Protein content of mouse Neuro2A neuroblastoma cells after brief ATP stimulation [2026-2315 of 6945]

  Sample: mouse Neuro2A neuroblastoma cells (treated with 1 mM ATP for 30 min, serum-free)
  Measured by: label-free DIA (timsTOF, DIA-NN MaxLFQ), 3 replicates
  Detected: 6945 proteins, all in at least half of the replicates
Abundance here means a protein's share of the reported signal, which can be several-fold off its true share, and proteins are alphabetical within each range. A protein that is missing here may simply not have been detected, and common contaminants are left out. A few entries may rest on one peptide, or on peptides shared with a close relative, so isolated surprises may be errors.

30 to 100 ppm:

| Gene | Name |
| --- | --- |
| Abcb7 | Iron-sulfur clusters transporter ABCB7, mitochondrial |
| Abhd12 | Lysophosphatidylserine lipase ABHD12 |
| Aco1 | Cytoplasmic aconitate hydratase |
| Acot8 | Acyl-coenzyme A thioesterase 8 |
| Actr10 | Actin-related protein 10 |
| Adi1 | Acireductone dioxygenase |
| Ado | 2-aminoethanethiol dioxygenase |
| Afg3l1 | Mitochondrial inner membrane m-AAA protease component AFG3L1 |
| Aga | N(4)-(beta-N-acetylglucosaminyl)-L-asparaginase |
| Agpat3 | 1-acyl-sn-glycerol-3-phosphate acyltransferase gamma |
| Anapc4 | Anaphase-promoting complex subunit 4 |
| Anapc7 | Anaphase-promoting complex subunit 7 |
| Anxa4 | Annexin A4 |
| Ap3s1 | AP-3 complex subunit sigma-1 |
| Apeh | Acylamino-acid-releasing enzyme |
| Arhgef1 | Rho guanine nucleotide exchange factor 1 |
| Arid1a | AT-rich interactive domain-containing protein 1A |
| Armc10 | Armadillo repeat-containing protein 10 |
| Asph | Aspartyl/asparaginyl beta-hydroxylase |
| Atad2 | ATPase family AAA domain-containing protein 2 |
| Atl2 | Atlastin-2 |
| Atl3 | Atlastin-3 |
| Atp6v0c | V-type proton ATPase 16 kDa proteolipid subunit c |
| Bace2 | Beta-secretase 2 |
| Baiap2l1 | BAR/IMD domain-containing adapter protein 2-like 1 |
| Bcat2 | Branched-chain-amino-acid aminotransferase, mitochondrial |
| Cadm1 | Cell adhesion molecule 1 |
| Ccdc25 | Coiled-coil domain-containing protein 25 |
| Ccdc86 | Coiled-coil domain-containing protein 86 |
| Cdc40 | Pre-mRNA-processing factor 17 |
| Cdca2 | Cell division cycle-associated protein 2 |
| Cdk7 | Cyclin-dependent kinase 7 |
| Cdk9 | Cyclin-dependent kinase 9 |
| Cfdp1 | Craniofacial development protein 1 |
| Chaf1b | Chromatin assembly factor 1 subunit B |
| Ckb | Creatine kinase B-type |
| Clpx | ATP-dependent clpX-like chaperone, mitochondrial |
| Cnot7 | CCR4-NOT transcription complex subunit 7 |
| Cog4 | Conserved oligomeric Golgi complex subunit 4 |
| Coil | Coilin |
| Comtd1 | Catechol O-methyltransferase domain-containing protein 1 |
| Cops7a | COP9 signalosome complex subunit 7a |
| Coro7 | Coronin-7 |
| Cpd | Carboxypeptidase D |
| Cpsf6 | Cleavage and polyadenylation specificity factor subunit 6 |
| Cpsf7 | Cleavage and polyadenylation specificity factor subunit 7 |
| Cr1l | Complement component receptor 1-like protein |
| Cryz | Quinone oxidoreductase |
| Cstf3 | Cleavage stimulation factor subunit 3 |
| Ctbp1 | C-terminal-binding protein 1 |
| Ctps1 | CTP synthase 1 |
| Ctps2 | CTP synthase 2 |
| Ctu2 | Cytoplasmic tRNA 2-thiolation protein 2 |
| Dcaf13 | DDB1- and CUL4-associated factor 13 |
| Dctn4 | Dynactin subunit 4 |
| Dctn6 | Dynactin subunit 6 |
| Ddx49 | Probable ATP-dependent RNA helicase DDX49 |
| Ddx54 | ATP-dependent RNA helicase DDX54 |
| Dhx33 | ATP-dependent RNA helicase DHX33 |
| Dnm2 | Dynamin-2 |
| Dnmt3a | DNA (cytosine-5)-methyltransferase 3A |
| Dohh | Deoxyhypusine hydroxylase |
| Dpm1 | Dolichol-phosphate mannosyltransferase subunit 1 |
| Dpysl5 | Dihydropyrimidinase-related protein 5 |
| Echdc1 | Ethylmalonyl-CoA decarboxylase |
| Ecsit | Evolutionarily conserved signaling intermediate in Toll pathway, mitochondrial |
| Eed | Polycomb protein EED |
| EEF1AKNMT |  |
| Eefsec | Selenocysteine-specific elongation factor |
| Efhd2 | EF-hand domain-containing protein D2 |
| Ehmt1 | Histone-lysine N-methyltransferase EHMT1 |
| Elp2 | Elongator complex protein 2 |
| Eno3 | Beta-enolase |
| Enpp3 | Ectonucleotide pyrophosphatase/phosphodiesterase family member 3 |
| Esf1 | ESF1 homolog |
| Exosc8 | Exosome complex component RRP43 |
| Fdxr | NADPH:adrenodoxin oxidoreductase, mitochondrial |
| Fn1 | Fibronectin |
| Fto | Alpha-ketoglutarate-dependent dioxygenase FTO |
| Fuca1 | Tissue alpha-L-fucosidase |
| Gadd45gip1 | Large ribosomal subunit protein mL64 |
| Gatd3a |  |
| Glb1 | Beta-galactosidase |
| Glg1 | Golgi apparatus protein 1 |
| Golga7 | Golgin subfamily A member 7 |
| Golph3 | Golgi phosphoprotein 3 |
| Golt1b | Vesicle transport protein GOT1B |
| Gpt2 | Alanine aminotransferase 2 |
| Grhpr | Glyoxylate reductase/hydroxypyruvate reductase |
| Grwd1 | Glutamate-rich WD repeat-containing protein 1 |
| Hells | Lymphocyte-specific helicase |
| Hexa | Beta-hexosaminidase subunit alpha |
| Hibch | 3-hydroxyisobutyryl-CoA hydrolase, mitochondrial |
| Hspa2 | Heat shock-related 70 kDa protein 2 |
| Inpp1 | Inositol polyphosphate 1-phosphatase |
| Iqgap2 | Ras GTPase-activating-like protein IQGAP2 |
| Irf2bp1 | Interferon regulatory factor 2-binding protein 1 |
| Ist1 | IST1 homolog |
| Ivd | Isovaleryl-CoA dehydrogenase, mitochondrial |
| Jpt2 | Jupiter microtubule associated homolog 2 |
| Kat7 | Histone acetyltransferase KAT7 |
| Kif11 | Kinesin-like protein KIF11 |
| Kif16b | Kinesin-like protein KIF16B |
| Kif1b | Kinesin-like protein KIF1B |
| Kif5c | Kinesin heavy chain isoform 5C |
| L2hgdh | L-2-hydroxyglutarate dehydrogenase, mitochondrial |
| Lactb2 | Endoribonuclease LACTB2 |
| Llph | Protein LLP homolog |
| LRWD1 | Leucine-rich repeat and WD repeat-containing protein 1 |
| Lsm6 | U6 snRNA-associated Sm-like protein LSm6 |
| Ltv1 | Protein LTV1 homolog |
| Luc7l | Putative RNA-binding protein Luc7-like 1 |
| Lyz1 | Lysozyme C-1 |
| Map2k4 | Dual specificity mitogen-activated protein kinase kinase 4 |
| Mcam | Cell surface glycoprotein MUC18 |
| Mccc2 | Methylcrotonoyl-CoA carboxylase beta chain, mitochondrial |
| Mcmbp | Mini-chromosome maintenance complex-binding protein |
| Mcrip1 | Mapk-regulated corepressor-interacting protein 1 |
| Mecr | Enoyl-[acyl-carrier-protein] reductase, mitochondrial |
| Med23 | Mediator of RNA polymerase II transcription subunit 23 |
| Mettl1 | tRNA (guanine-N(7)-)-methyltransferase |
| Mon2 | Protein MON2 homolog |
| Mospd2 | Motile sperm domain-containing protein 2 |
| Mrpl1 | Large ribosomal subunit protein uL1m |
| Mrpl11 | Large ribosomal subunit protein uL11m |
| Mrpl18 | Large ribosomal subunit protein uL18m |
| Mrpl28 | Large ribosomal subunit protein bL28m |
| Mrpl38 | Large ribosomal subunit protein mL38 |
| Mrpl45 | Large ribosomal subunit protein mL45 |
| Mrpl48 | Large ribosomal subunit protein mL48 |
| Mrpl49 | Large ribosomal subunit protein mL49 |
| Mrps10 | Small ribosomal subunit protein uS10m |
| Mrps26 | Small ribosomal subunit protein mS26 |
| Mrps7 | Small ribosomal subunit protein uS7m |
| Mrrf | Ribosome-recycling factor, mitochondrial |
| Msi2 | RNA-binding protein Musashi homolog 2 |
| Msmo1 | Methylsterol monooxygenase 1 |
| Mta1 | Metastasis-associated protein MTA1 |
| Mtnd1 | NADH-ubiquinone oxidoreductase chain 1 |
| Mttp | Microsomal triglyceride transfer protein large subunit |
| Naa40 | N-alpha-acetyltransferase 40 |
| Naxe | NAD(P)H-hydrate epimerase |
| Ncdn | Neurochondrin |
| Ndrg3 | Protein NDRG3 |
| Ndufa10 | NADH dehydrogenase [ubiquinone] 1 alpha subcomplex subunit 10, mitochondrial |
| Ndufa11 | NADH dehydrogenase [ubiquinone] 1 alpha subcomplex subunit 11 |
| Ndufa6 | NADH dehydrogenase [ubiquinone] 1 alpha subcomplex subunit 6 |
| Ndufc2 | NADH dehydrogenase [ubiquinone] 1 subunit C2 |
| Nelfcd | Negative elongation factor D |
| Nfib | Nuclear factor 1 B-type |
| Nipsnap2 | Protein NipSnap homolog 2 |
| Nmd3 | 60S ribosomal export protein NMD3 |
| Nop10 | H/ACA ribonucleoprotein complex subunit 3 |
| Nop16 | Nucleolar protein 16 |
| Nosip | Nitric oxide synthase-interacting protein |
| Npc1 | NPC intracellular cholesterol transporter 1 |
| Nrm | Nurim |
| Nrp1 | Neuropilin-1 |
| Nt5c2 | Cytosolic purine 5'-nucleotidase |
| Nt5c3a | Cytosolic 5'-nucleotidase 3A |
| Nt5dc3 | 5'-nucleotidase domain-containing protein 3 |
| Nudcd3 | NudC domain-containing protein 3 |
| Nudt3 | Diphosphoinositol polyphosphate phosphohydrolase 1 |
| Nup37 | Nucleoporin Nup37 |
| Oga | Protein O-GlcNAcase |
| Ogfod3 | 2-oxoglutarate and iron-dependent oxygenase domain-containing protein 3 |
| Ogfr | Opioid growth factor receptor |
| Opa1 | Dynamin-like GTPase OPA1, mitochondrial |
| Osbp | Oxysterol-binding protein 1 |
| Pacc1 | Proton-activated chloride channel |
| Pak1ip1 | p21-activated protein kinase-interacting protein 1 |
| Pak2 | Serine/threonine-protein kinase PAK 2 |
| Paxbp1 | PAX3- and PAX7-binding protein 1 |
| Pdcl3 | Phosducin-like protein 3 |
| Pex11b | Peroxisomal membrane protein 11B |
| Pgam5 | Serine/threonine-protein phosphatase PGAM5, mitochondrial |
| Pgap1 | GPI inositol-deacylase |
| Pigk | GPI-anchor transamidase |
| Pik3c2g | Phosphatidylinositol 3-kinase C2 domain-containing subunit gamma |
| Pin1 | Peptidyl-prolyl cis-trans isomerase NIMA-interacting 1 |
| Pip4k2c | Phosphatidylinositol 5-phosphate 4-kinase type-2 gamma |
| Pisd | Phosphatidylserine decarboxylase proenzyme, mitochondrial |
| Pkn1 | Serine/threonine-protein kinase N1 |
| Plaur | Urokinase plasminogen activator surface receptor |
| Plod2 | Procollagen-lysine,2-oxoglutarate 5-dioxygenase 2 |
| Polr1b | DNA-directed RNA polymerase I subunit RPA2 |
| Polr1f | DNA-directed RNA polymerase I subunit RPA43 |
| Polr2e | DNA-directed RNA polymerases I, II, and III subunit RPABC1 |
| Ppil1 | Peptidyl-prolyl cis-trans isomerase-like 1 |
| Ppp1cb | Serine/threonine-protein phosphatase PP1-beta catalytic subunit |
| Ppp4r3a | Serine/threonine-protein phosphatase 4 regulatory subunit 3A |
| Prim1 | DNA primase small subunit |
| Prrc2a | Protein PRRC2A |
| Prrc2b | Protein PRRC2B |
| Psap | Prosaposin |
| Psmb7 | Proteasome subunit beta type-7 |
| Psmb8 | Proteasome subunit beta type-8 |
| Psmg2 | Proteasome assembly chaperone 2 |
| Psmg3 | Proteasome assembly chaperone 3 |
| Ptbp2 | Polypyrimidine tract-binding protein 2 |
| Ptcd2 | Pentatricopeptide repeat-containing protein 2, mitochondrial |
| Ptdss1 | Phosphatidylserine synthase 1 |
| Ptges2 | Prostaglandin E synthase 2 |
| Ptpmt1 | Phosphatidylglycerophosphatase and protein-tyrosine phosphatase 1 |
| Pum2 | Pumilio homolog 2 |
| Qki | KH domain-containing RNA-binding protein QKI |
| Qrsl1 | Glutamyl-tRNA(Gln) amidotransferase subunit A, mitochondrial |
| Rab27a | Ras-related protein Rab-27A |
| Rabggta | Geranylgeranyl transferase type-2 subunit alpha |
| Racgap1 | Rac GTPase-activating protein 1 |
| Ranbp3 | Ran-binding protein 3 |
| Ranbp9 | Ran-binding protein 9 |
| Rbbp6 | E3 ubiquitin-protein ligase RBBP6 |
| Rbm15 | RNA-binding protein 15 |
| Rcn1 | Reticulocalbin-1 |
| Relch | RAB11-binding protein RELCH |
| Rexo4 | RNA exonuclease 4 |
| Rfc1 | Replication factor C subunit 1 |
| Rfc4 | Replication factor C subunit 4 |
| Ric8a | Chaperone Ric-8A |
| Riox1 | Ribosomal oxygenase 1 |
| Rnmt | mRNA cap guanine-N(7) methyltransferase |
| Rpa3 | Replication protein A 14 kDa subunit |
| Rpl37 | Large ribosomal subunit protein eL37 |
| Rps26 | Small ribosomal subunit protein eS26 |
| Rps6ka1 | Ribosomal protein S6 kinase alpha-1 |
| Rragc | Ras-related GTP-binding protein C |
| Rrp8 | Ribosomal RNA-processing protein 8 |
| Rwdd1 | RWD domain-containing protein 1 |
| Rwdd4 | RWD domain-containing protein 4 |
| Sap18 | Histone deacetylase complex subunit SAP18 |
| Sart1 | U4/U6.U5 tri-snRNP-associated protein 1 |
| Scg3 | Secretogranin-3 |
| Seh1l | Nucleoporin SEH1 |
| Selenof | Selenoprotein F |
| Serinc1 | Serine incorporator 1 |
| Setd3 | Actin-histidine N-methyltransferase |
| Sh3glb2 | Endophilin-B2 |
| Sin3a | Paired amphipathic helix protein Sin3a |
| Slc25a10 | Mitochondrial dicarboxylate carrier |
| Slc29a1 | Equilibrative nucleoside transporter 1 |
| Smap1 | Stromal membrane-associated protein 1 |
| Smarcad1 | SWI/SNF-related matrix-associated actin-dependent regulator of chromatin subfamily A containing DEAD/H box 1 |
| Smarcc2 | SWI/SNF complex subunit SMARCC2 |
| Snap47 | Synaptosomal-associated protein 47 |
| Snf8 | Vacuolar-sorting protein SNF8 |
| Snx2 | Sorting nexin-2 |
| Spryd4 | SPRY domain-containing protein 4 |
| Sqle | Squalene monooxygenase |
| Ssu72 | RNA polymerase II subunit A C-terminal domain phosphatase SSU72 |
| Stat3 | Signal transducer and activator of transcription 3 |
| Strn3 | Striatin-3 |
| Syne2 | Nesprin-2 |
| Tacc3 | Transforming acidic coiled-coil-containing protein 3 |
| Tapbp | Tapasin |
| Tars3 | Threonine--tRNA ligase 2, cytoplasmic |
| Tbc1d17 | TBC1 domain family member 17 |
| Tfb1m | Dimethyladenosine transferase 1, mitochondrial |
| Thumpd1 | THUMP domain-containing protein 1 |
| Timm29 | Mitochondrial import inner membrane translocase subunit Tim29 |
| Tmem205 | Transmembrane protein 205 |
| Tmem41a | Transmembrane protein 41A |
| Tmem87a | Transmembrane protein 87A |
| Tor3a | Torsin-3A |
| Tox4 | TOX high mobility group box family member 4 |
| Tpm2 | Tropomyosin beta chain |
| Tpp1 | Tripeptidyl-peptidase 1 |
| Trappc1 | Trafficking protein particle complex subunit 1 |
| Tsen34 | tRNA-splicing endonuclease subunit Sen34 |
| Tsg101 | Tumor susceptibility gene 101 protein |
| Tubb2a | Tubulin beta-2A chain |
| Tusc3 | Dolichyl-diphosphooligosaccharide--protein glycosyltransferase subunit TUSC3 |
| Txlna | Alpha-taxilin |
| Tyms | Thymidylate synthase |
| Ube2o | (E3-independent) E2 ubiquitin-conjugating enzyme UBE2O |
| Ube3c | Ubiquitin-protein ligase E3C |
| Ubxn4 | UBX domain-containing protein 4 |
| Utp6 | U3 small nucleolar RNA-associated protein 6 homolog |
| Vac14 | Protein VAC14 homolog |
| Vkorc1l1 | Vitamin K epoxide reductase complex subunit 1-like protein 1 |
| Vps33b | Vacuolar protein sorting-associated protein 33B |
| Vps36 | Vacuolar protein-sorting-associated protein 36 |
| Vps53 | Vacuolar protein sorting-associated protein 53 homolog |
| Wdr26 | WD repeat-containing protein 26 |
| Xpo7 | Exportin-7 |
| Xrcc6 | X-ray repair cross-complementing protein 6 |
| Ylpm1 | YLP motif-containing protein 1 |
| Zc3hav1 | Zinc finger CCCH-type antiviral protein 1 |
| Zcchc8 | Zinc finger CCHC domain-containing protein 8 |
| Znf638 | Zinc finger protein 638 |